RHTO_01208 Negative regulator of the PHO system, protein serine/threonine kinase in Rhodotorula toruloides

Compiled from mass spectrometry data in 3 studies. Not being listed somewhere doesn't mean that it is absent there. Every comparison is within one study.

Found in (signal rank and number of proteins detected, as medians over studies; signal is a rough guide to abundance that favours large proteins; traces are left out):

cultured cells  no. 660 of 2800 (3 studies, 600 to 740)

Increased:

120 h stationary phase vs 48 h exponential phase, in Rhodotorula toruloides cells grown on xylose in batch bioreactors: 1.6-fold (n=3)
168 h late stationary phase vs 48 h exponential phase, in Rhodotorula toruloides cells grown on xylose in batch bioreactors: 1.7-fold (n=3)